## Rattus norvegicus Desi1 (Desumoylating isopeptidase 1)

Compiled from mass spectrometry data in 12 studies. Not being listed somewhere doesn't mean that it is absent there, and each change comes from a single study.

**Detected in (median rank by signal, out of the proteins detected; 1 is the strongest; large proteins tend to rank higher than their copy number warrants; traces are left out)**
- spinal cord [rank 1000 of 6700 (2 studies, 930 to 1100)]
- INS-1 832/13 cells [rank 1600 of 3200 (1 study)]
- INS-1E cells [rank 2900 of 10000 (1 study)]
- PC12 cells [rank 2100 of 3900 (1 study)]
- oligodendrocyte precursor cells [rank 2400 of 3400 (1 study)]
- INS-1 cells [rank 3100 of 5000 (1 study)]
- cardiomyocytes [rank 2700 of 4000 (1 study)]
- hippocampus [rank 4700 of 8900 (2 studies, 3100 to 6400)]
- bone marrow mesenchymal stromal cells [rank 5000 of 7300 (1 study)]

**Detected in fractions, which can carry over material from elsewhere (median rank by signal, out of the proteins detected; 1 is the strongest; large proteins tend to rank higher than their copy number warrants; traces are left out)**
- INS-1E cells, cytoplasm [rank 1600 of 6800 (1 study)]

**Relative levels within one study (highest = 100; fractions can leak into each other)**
- fractions of INS-1E cells: cytoplasm 100, whole 47, nucleus 11, membranes 6

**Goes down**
- rat RCS chondrosarcoma cells | Torin1 vs untreated, wild type | 1.5x (n=4)

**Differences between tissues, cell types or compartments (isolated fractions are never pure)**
- Rattus norvegicus INS-1E cells | cytoplasm vs total lysate | 1.7x higher (n=3)
- Rattus norvegicus INS-1E cells | membrane fraction vs total lysate | 7.3x lower (n=3)
- Rattus norvegicus INS-1E cells | nucleus vs total lysate | 4.1x lower (n=3)